Title: Homo sapiens Tumor necrosis factor ligand superfamily member 12 (TNFSF12) [O43508]

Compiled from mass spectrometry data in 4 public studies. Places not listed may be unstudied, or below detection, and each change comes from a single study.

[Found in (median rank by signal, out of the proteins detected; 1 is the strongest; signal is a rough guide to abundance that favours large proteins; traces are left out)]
occipital artery	#960 of 4200 (1 study)
bronchoalveolar lavage fluid	#1600 of 4600 (1 study)
temporal artery	#1500 of 4200 (1 study)
thoracic aorta	#2100 of 6800 (1 study)

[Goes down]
large cell neuroendocrine carcinoma vs adenocarcinoma — early-stage non-small cell lung cancer tumours — 1.4× (n=10)